# Tc00.1047053510877.60 (RuvB-like helicase), Trypanosoma cruzi

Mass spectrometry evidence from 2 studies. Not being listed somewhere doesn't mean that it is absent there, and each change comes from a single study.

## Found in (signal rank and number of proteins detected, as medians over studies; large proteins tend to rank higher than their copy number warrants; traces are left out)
- amastigotes	no. 290 of 4700 (1 study)
- trypomastigotes	no. 350 of 3400 (1 study)
- epimastigotes	no. 620 of 7500 (1 study)
- cultured cells	no. 680 of 1900 (1 study)
- cultured cells	no. 960 of 1900 (1 study)